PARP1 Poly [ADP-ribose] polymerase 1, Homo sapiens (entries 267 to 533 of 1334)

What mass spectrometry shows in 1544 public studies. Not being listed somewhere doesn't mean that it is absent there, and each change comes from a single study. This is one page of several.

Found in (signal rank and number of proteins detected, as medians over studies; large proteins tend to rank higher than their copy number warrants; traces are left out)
- PEER cells | no. 160 of 3400 (1 study)
- BT-474 cells | no. 210 of 5800 (4 studies, 21 to 580)
- LS180 cells | no. 280 of 11000 (1 study)
- Huh7 cells | no. 220 of 6500 (14 studies, middle half 120 to 420)
- SW620 cells | no. 200 of 5000 (6 studies, 75 to 500)
- urothelial tumoroids | no. 170 of 3800 (1 study)
- NB4 cells | no. 200 of 4900 (2 studies, 120 to 260)
- mammary epithelial and breast cancer cell lines | no. 180 of 4300 (1 study)
- SW48 cells | no. 160 of 3400 (1 study)
- DLD-1 cells | no. 180 of 3800 (9 studies, middle half 120 to 320)
- enteroids | no. 230 of 6300 (1 study)
- OV81.2 cells | no. 240 of 7200 (1 study)
- MRC-5 cells (Homo sapiens with Simian adenovirus Y25 with Severe acute respiratory syndrome coronavirus 2) | no. 220 of 5900 (1 study)
- synovial membrane | no. 240 of 7000 (1 study)
- OVCAR-8 cells | no. 230 of 6000 (3 studies, 48 to 290)
- Mast97 cells | no. 280 of 8700 (1 study)
- IMR-32 cells | no. 170 of 3200 (1 study)
- VCaP cells | no. 240 of 6300 (2 studies, 63 to 410)
- OSU-CLL cells | no. 87 of 840 (1 study)
- pericytes | no. 240 of 6500 (1 study)
- iPSC-derived myoblasts | no. 230 of 5700 (1 study)
- Hs 578T cells | no. 230 of 5600 (2 studies, 140 to 320)
- midbrain organoids | no. 200 of 4400 (2 studies, 140 to 270)
- SK-MEL-239 cells | no. 210 of 4700 (1 study)
- RD cells | no. 270 of 7700 (2 studies, 100 to 440)
- T47D cells | no. 200 of 4300 (8 studies, middle half 110 to 340)
- NCI-H1975 cells | no. 230 of 5500 (2 studies, 110 to 340)
- umbilical cord blood | no. 150 of 2200 (1 study)
- prostate cancer organoids | no. 260 of 7100 (1 study)
- UPMM2 cells | no. 170 of 3000 (1 study)
- ovarian tumor | no. 270 of 7300 (3 studies, 230 to 1000)
- HFFF-TERT fibroblasts (Homo sapiens with human cytomegalovirus) | no. 240 of 5800 (1 study)
- hCMEC/D3 cells | no. 240 of 5500 (2 studies, 110 to 370)
- lentoid bodies | no. 300 of 8700 (1 study)
- HFFF2 cells (Homo sapiens with Human betaherpesvirus 5) | no. 270 of 6800 (1 study)
- cultured breast cell line | no. 270 of 6900 (1 study)
- double-positive cells | no. 250 of 5800 (1 study)
- SW1463 cells | no. 300 of 8600 (1 study)
- HepAD38 cells | no. 220 of 4400 (1 study)
- SCaBER cells | no. 240 of 5400 (1 study)
- colon cancer cells | no. 260 of 6100 (1 study)
- Jurkat cells | no. 250 of 5600 (19 studies, middle half 140 to 400)
- SW1990 cells | no. 280 of 7000 (1 study)
- A375 cells | no. 250 of 5500 (15 studies, middle half 170 to 380)
- HSMM-C3 cells | no. 220 of 4100 (1 study)
- THP-1 cells (Homo sapiens with Mycobacterium marinum) | no. 190 of 3100 (1 study)
- A549 cells (Homo sapiens with Influenza A virus) | no. 280 of 7100 (4 studies, 190 to 600)
- K562 cells | no. 260 of 5900 (24 studies, middle half 140 to 340)
- patient-derived glioblastoma cells | no. 220 of 4100 (1 study)
- Panc 10.05 cells | no. 260 of 5500 (1 study)
- CCRF-CEM cells | no. 210 of 3600 (1 study)
- MEG-01 cells | no. 300 of 7300 (2 studies, 110 to 490)
- HCCLM3 cells | no. 270 of 5800 (1 study)
- melanoma | no. 300 of 7300 (3 studies, 170 to 970)
- fibroblasts (Homo sapiens with Murine respirovirus) | no. 300 of 7300 (1 study)
- H460 cells | no. 250 of 4800 (2 studies, 190 to 300)
- urothelial cells | no. 310 of 7500 (1 study)
- osteoblasts | no. 300 of 7100 (1 study)
- A549 cells | no. 280 of 6200 (32 studies, middle half 180 to 680)
- astrocytes (Homo sapiens with Severe acute respiratory syndrome coronavirus 2) | no. 270 of 5600 (1 study)
- PEO1 cells | no. 290 of 6300 (1 study)
- SK-N-SH cells | no. 210 of 3300 (1 study)
- luminal progenitor cells | no. 280 of 5800 (1 study)
- urothelial cells (Homo sapiens with BK polyomavirus) | no. 320 of 7500 (1 study)
- pericytes (Homo sapiens with Human immunodeficiency virus 1 with Severe acute respiratory syndrome coronavirus 2) | no. 300 of 6500 (1 study)
- DKFZ-BT66 cells | no. 280 of 5700 (1 study)
- frontal lobe | no. 200 of 3000 (1 study)
- IGROV1 cells | no. 270 of 5200 (1 study)
- NCI-H838 cells | no. 210 of 3100 (1 study)
- U251 cells | no. 280 of 5400 (3 studies, 260 to 540)
- KARPAS-45 cells | no. 220 of 3400 (1 study)
- CD8+ CAR-T cells | no. 300 of 6400 (1 study)
- SK-N-SH cells (Homo sapiens with Japanese encephalitis virus) | no. 210 of 3200 (1 study)
- retinal pigment epithelium | no. 320 of 7100 (1 study)
- GAMG cells | no. 320 of 7000 (2 studies, 300 to 340)
- leukemic stem/progenitor cells | no. 340 of 7800 (1 study)
- ALL-SIL cells | no. 220 of 3300 (1 study)
- pericytes (Homo sapiens with Severe acute respiratory syndrome coronavirus 2) | no. 310 of 6500 (1 study)
- SiHa cells (Homo sapiens with Human papillomavirus type 16) | no. 240 of 3900 (1 study)
- SK-MEL-147 cells | no. 350 of 8000 (1 study)
- pancreatic duct-like organoids | no. 280 of 5200 (2 studies, 180 to 390)
- glioma stem cells | no. 330 of 7000 (3 studies, 190 to 340)
- lymphoma cell lines | no. 380 of 9100 (1 study)
- SK-N-BE(2)-C cells | no. 270 of 4700 (1 study)
- BeWo b30 cells | no. 250 of 4000 (1 study)
- HMC3 cells | no. 360 of 8100 (2 studies, 300 to 420)
- SK-N-SH cells (Homo sapiens with West Nile virus) | no. 230 of 3200 (1 study)
- brainstem organoids | no. 220 of 3000 (1 study)
- HFFF-TERT fibroblasts (Homo sapiens with Human betaherpesvirus 5) | no. 340 of 7000 (2 studies, 240 to 440)
- ovarian carcinoma | no. 270 of 4400 (1 study)
- neurons | no. 320 of 5800 (1 study)
- WPMY-1 cells | no. 230 of 3100 (1 study)
- CHLA-266 cells | no. 220 of 2700 (1 study)
- lateral ganglionic eminence | no. 120 of 770 (1 study)
- LS174T cells | no. 300 of 4700 (2 studies, 260 to 330)
- dermal microvascular endothelial cells | no. 350 of 6700 (2 studies, 110 to 590)
- SUP-T1 cells | no. 220 of 2700 (2 studies, 140 to 310)
- DAOY cells | no. 330 of 5900 (2 studies, 250 to 420)
- HPNE cells | no. 310 of 4900 (1 study)
- liver sinusoidal endothelial cells | no. 370 of 6800 (1 study)
- JHOC-5 cells | no. 370 of 6900 (2 studies, 230 to 500)
- A549 cells (Homo sapiens with Influenza B virus) | no. 320 of 5300 (1 study)
- MRC-5 cells | no. 310 of 4700 (2 studies, 220 to 390)
- H1792 cells | no. 240 of 2900 (1 study)
- medial ganglionic eminence | no. 120 of 760 (1 study)
- retina | no. 290 of 4100 (2 studies, 140 to 450)
- HCC827 cells | no. 310 of 4500 (2 studies, 290 to 330)
- NCI-H23 cells | no. 340 of 5400 (2 studies, 310 to 370)
- MDA-MB-231 cells | no. 300 of 4300 (38 studies, middle half 180 to 440)
- skin tumor | no. 380 of 6500 (1 study)
- urothelial tumor cells | no. 280 of 3700 (1 study)
- pancreatic cancer cells | no. 370 of 6300 (3 studies, 100 to 690)
- craniopharyngioma | no. 280 of 3600 (1 study)
- A-498 cells | no. 350 of 5300 (2 studies, 230 to 470)
- HT-29 cells | no. 400 of 7100 (6 studies, 160 to 770)
- MV4-11 cells | no. 380 of 6300 (6 studies, 200 to 580)
- HaCaT cells | no. 230 of 2300 (10 studies, middle half 210 to 450)
- lung microvascular endothelial cells | no. 330 of 4600 (1 study)
- adipose tissue mast cells | no. 260 of 3000 (1 study)
- iPSC-derived cardiomyocytes | no. 330 of 4600 (8 studies, middle half 220 to 530)
- MCF10A cells | no. 280 of 3400 (11 studies, middle half 130 to 480)
- HFFF2 cells | no. 400 of 6700 (1 study)
- glioblastoma tumor | no. 280 of 3100 (1 study)
- HPB-ALL cells | no. 280 of 3200 (1 study)
- CD8+ T cell clones | no. 260 of 2800 (1 study)
- Calu-3 cells | no. 430 of 7400 (2 studies, 72 to 780)
- pancreatic stroma | no. 220 of 2000 (1 study)
- RPTEC/TERT1 cells | no. 290 of 3300 (2 studies, 180 to 400)
- SUIT-2.028 cells | no. 210 of 1700 (1 study)
- A549 cells (Homo sapiens with Severe acute respiratory syndrome coronavirus 2) | no. 320 of 4100 (4 studies, 200 to 440)
- fibroblasts | no. 380 of 5700 (6 studies, 200 to 2000)
- triple-negative breast cancer cells | no. 240 of 2300 (1 study)
- exocrine pancreas | no. 390 of 5800 (2 studies, 300 to 470)
- SK-BR-3 cells | no. 380 of 5600 (3 studies, 45 to 600)
- CD8+ T cells | no. 240 of 2100 (3 studies, 110 to 370)
- induced neurons | no. 390 of 5900 (5 studies, 230 to 1300)
- BLM cells | no. 450 of 7700 (1 study)
- CD4+ CAR-T cells | no. 370 of 5100 (1 study)
- pancreatic neuroendocrine neoplasm | no. 440 of 7000 (1 study)
- Calu-3 cells (Homo sapiens with Severe acute respiratory syndrome coronavirus 2) | no. 450 of 7400 (4 studies, 74 to 950)
- NUGC cells | no. 250 of 2200 (1 study)
- MCF7 cells | no. 340 of 4200 (37 studies, middle half 220 to 710)
- pancreatic tumor epithelium | no. 300 of 3200 (1 study)
- kidney tubular epithelial cells | no. 510 of 9200 (1 study)
- prefrontal cortex | no. 490 of 8500 (1 study)
- A375R cells | no. 400 of 5600 (1 study)
- AMO-1 cells | no. 330 of 3900 (2 studies, 110 to 560)
- A2780 cells | no. 420 of 6100 (4 studies, 380 to 850)
- MIA PaCa-2 cells | no. 380 of 5100 (13 studies, middle half 150 to 500)
- LPS141 cells | no. 440 of 6600 (1 study)
- HEL cells | no. 400 of 5500 (1 study)
- Caco-2 cells | no. 360 of 4500 (7 studies, 84 to 1400)
- iPSC-derived cortical neurons | no. 400 of 5500 (2 studies, 250 to 550)
- HT-1080 cells | no. 380 of 5000 (5 studies, 100 to 1100)
- A431/CCKBR cells | no. 320 of 3500 (1 study)
- HBEC3-KT cells | no. 370 of 4600 (1 study)
- kidney organoids | no. 340 of 3800 (2 studies, 250 to 420)
- SK-MEL-2 cells | no. 440 of 6600 (1 study)
- bone marrow leukemic blasts | no. 250 of 2200 (1 study)
- hESC-derived organoids | no. 460 of 7200 (1 study)
- HFE cells | no. 220 of 1700 (1 study)
- skin mast cells | no. 300 of 2900 (1 study)
- HFF-1 cells (Homo sapiens with Human betaherpesvirus 5) | no. 390 of 5100 (1 study)
- MOLM-13 cells | no. 380 of 4800 (4 studies, 210 to 580)
- brain organoids (Homo sapiens with Oropouche virus) | no. 400 of 5200 (1 study)
- breast cell lines | no. 270 of 2300 (1 study)
- T cells | no. 340 of 3700 (7 studies, 120 to 1100)
- Ishikawa cells | no. 410 of 5400 (2 studies, 110 to 700)
- OECM-1 cells | no. 460 of 6700 (1 study)
- NCH82 cells | no. 290 of 2600 (1 study)
- lung tumor | no. 390 of 4700 (5 studies, 170 to 1000)
- RMG-1 cells | no. 280 of 2500 (1 study)
- OVSAHO cells | no. 400 of 5000 (1 study)
- oral squamous cell carcinoma tissue | no. 230 of 1700 (1 study)
- differentiated SH-SY5Y cells | no. 210 of 1300 (1 study)
- MNT-1 cells | no. 430 of 5800 (2 studies, 240 to 620)
- testis | no. 360 of 3900 (2 studies, 73 to 640)
- H4 neuroglioma cells | no. 340 of 3500 (1 study)
- AC16 cells | no. 460 of 6500 (2 studies, 460 to 470)
- VM-Cub-1 cells | no. 280 of 2400 (1 study)
- N/TERT-1 keratinocytes | no. 480 of 6900 (1 study)
- UMRC-2 cells | no. 290 of 2400 (1 study)
- stem cell-derived cardiomyocyte aggregates | no. 370 of 4000 (1 study)
- hTERT RPE-1 cells | no. 500 of 7100 (3 studies, 210 to 1000)
- pancreatic islets | no. 400 of 4700 (3 studies, 260 to 560)
- bone marrow | no. 370 of 3800 (2 studies, 350 to 390)
- chorionic villi | no. 200 of 1100 (2 studies, 110 to 300)
- tonsil | no. 360 of 3600 (2 studies, 140 to 580)
- astrocytes | no. 380 of 4000 (3 studies, 150 to 850)
- endothelial cells | no. 310 of 2700 (2 studies, 160 to 470)
- iPSC-derived neurons | no. 500 of 6800 (6 studies, 51 to 2200)
- Huh1 cells | no. 470 of 5900 (2 studies, 91 to 850)
- endometrium | no. 390 of 4000 (1 study)
- differentiated neural progenitor cells | no. 470 of 5900 (1 study)
- bone marrow stromal stem cells | no. 370 of 3700 (1 study)
- ECRF24 cells | no. 360 of 3300 (1 study)
- metastatic pancreatic ductal adenocarcinoma tumor | no. 520 of 7000 (1 study)
- AGS cells | no. 450 of 5300 (3 studies, 330 to 860)
- OVCAR-3 cells | no. 530 of 7300 (3 studies, 140 to 630)
- colorectal cancer organoids | no. 490 of 6200 (3 studies, 65 to 500)
- patient-derived tumoroids | no. 510 of 6600 (1 study)
- intestinal epithelial cell monolayers | no. 460 of 5500 (1 study)
- dermal lymphatic endothelial cells | no. 430 of 4600 (1 study)
- breast tumor | no. 360 of 3200 (9 studies, middle half 330 to 500)
- MDA-MB-436 cells | no. 260 of 1600 (1 study)
- EA.hy926 cells | no. 570 of 7900 (2 studies, 520 to 620)
- C-33 A cells | no. 240 of 1400 (1 study)
- VL-17A cells | no. 500 of 6100 (1 study)
- NIH:OVCAR-3 cells | no. 460 of 4900 (1 study)
- SW1710 cells | no. 330 of 2500 (1 study)
- colon organoids | no. 380 of 3300 (3 studies, 170 to 560)
- vertebral bone marrow | no. 180 of 760 (1 study)
- KM12SM cells | no. 540 of 6700 (1 study)
- KURAMOCHI cells | no. 470 of 5100 (1 study)
- iPSC-derived neural stem cells (Homo sapiens with Zika virus) | no. 260 of 1500 (1 study)
- EGI-1 cells | no. 510 of 5800 (1 study)
- brain microvascular endothelial cells | no. 470 of 4900 (5 studies, 390 to 620)
- MCF7-TR cells | no. 240 of 1300 (1 study)
- 3D bone model | no. 390 of 3300 (1 study)
- KM12C cells | no. 560 of 6800 (1 study)
- N/TERT keratinocytes | no. 470 of 4700 (1 study)
- striatum | no. 200 of 840 (1 study)
- pancreatic β-like cell spheroids | no. 340 of 2400 (1 study)
- Capan-2 cells | no. 340 of 2400 (3 studies, 250 to 650)
- UM-UC-3 cells | no. 450 of 4100 (2 studies, 400 to 490)
- pancreas | no. 420 of 3600 (6 studies, 180 to 1100)
- exocrine pancreas parenchyma | no. 340 of 2500 (1 study)
- BJ-5ta cells | no. 560 of 6400 (1 study)
- pancreatic tumor | no. 500 of 5100 (4 studies, 260 to 880)
- Panc-1 cells | no. 510 of 5300 (9 studies, middle half 470 to 610)
- SK-OV-3 cells | no. 470 of 4400 (4 studies, 180 to 900)
- OE33 cells | no. 480 of 4600 (2 studies, 370 to 590)
- ACHN cells | no. 420 of 3400 (1 study)
- gastric tumor tissue immune cells | no. 290 of 1600 (1 study)
- SaOS-2 cells | no. 520 of 5400 (2 studies, 65 to 980)
- HEK293A cells | no. 470 of 4400 (1 study)
- internal thoracic artery endothelial cells | no. 390 of 3000 (1 study)
- SCC61 cells | no. 410 of 3300 (1 study)
- glioblastoma | no. 420 of 3400 (8 studies, middle half 320 to 670)
- H1944 cells | no. 370 of 2700 (1 study)
- placental villi (Homo sapiens with Zika virus) | no. 420 of 3200 (1 study)
- NCI-H1650 cells | no. 430 of 3300 (1 study)
- cerebellar cortex | no. 210 of 790 (1 study)
- bladder cancer cell lines | no. 520 of 4900 (1 study)
- MKN cells | no. 360 of 2200 (1 study)
- PL45 cells | no. 380 of 2500 (1 study)
- iPSC-derived astrocytes | no. 630 of 6800 (4 studies, 140 to 2600)
- cardiac organoids | no. 550 of 5200 (2 studies, 460 to 640)
- placental villi | no. 430 of 3200 (1 study)
- dorsal subventricular zone | no. 210 of 770 (1 study)
- NCI-H2030 cells | no. 580 of 5600 (2 studies, 520 to 630)
- BT40 cells | no. 520 of 4600 (1 study)
- HUVEC | no. 610 of 6300 (6 studies, 400 to 1300)
- AsPC-1 cells | no. 490 of 4000 (3 studies, 300 to 1500)
- HSC-6 cells | no. 440 of 3200 (1 study)
- HepG2 cells | no. 600 of 5800 (21 studies, middle half 220 to 680)
- brain endothelial cells | no. 720 of 8500 (1 study)
- iPSC-derived neural stem cells (Homo sapiens with Dengue virus) | no. 300 of 1500 (1 study)
- DKFZ-BT40 cells | no. 600 of 5600 (1 study)
- DU145 cells | no. 630 of 6200 (2 studies, 390 to 860)
- MUTZ-3 cells | no. 520 of 4200 (1 study)
- pancreatic stellate cells | no. 520 of 4200 (1 study)
- lung adenocarcinoma cells | no. 600 of 5600 (3 studies, 76 to 1300)
- iPSC-derived skeletal muscle cells | no. 280 of 1200 (1 study)
- lung | no. 470 of 3200 (10 studies, middle half 350 to 940)
- A431 cells | no. 650 of 6200 (4 studies, 310 to 1100)
- kidney tubulointerstitium | no. 680 of 6800 (1 study)